## PF3D7_0220200 Uncharacterized protein in Plasmodium falciparum

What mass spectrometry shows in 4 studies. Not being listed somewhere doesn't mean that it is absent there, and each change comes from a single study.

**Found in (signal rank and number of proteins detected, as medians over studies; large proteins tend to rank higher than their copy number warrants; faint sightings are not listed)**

asexual blood stage (Plasmodium falciparum with Homo sapiens) | rank 1400 of 5900 (1 study)
cultured cells | rank 1300 of 3800 (2 studies, 380 to 2100)
cultured cells (Plasmodium falciparum with Homo sapiens) | rank 1600 of 2500 (1 study)
gametocytes | rank 2700 of 4700 (1 study)